## DOMON domain-containing protein Y73F4A.2 (Y73F4A.2), Caenorhabditis elegans [Q9XWC3]

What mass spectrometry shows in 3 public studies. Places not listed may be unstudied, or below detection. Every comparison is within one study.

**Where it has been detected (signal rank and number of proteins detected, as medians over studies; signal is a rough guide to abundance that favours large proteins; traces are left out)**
dauer larva: rank 2000 of 3100 (1 study)

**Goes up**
day 6 vs day 0, wild type [insoluble protein aggregates from Caenorhabditis elegans]: quantified only in wt D6 (n=3)

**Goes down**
L3 larvae (exiting dauer) vs dauer larvae [whole daf-2(e1370) mutant Caenorhabditis elegans larvae]: quantified only in dauer (n=3)
day 15 vs day 1 of adulthood, wild type [whole adult C. elegans worms]: quantified only in WT day 1 (n=4)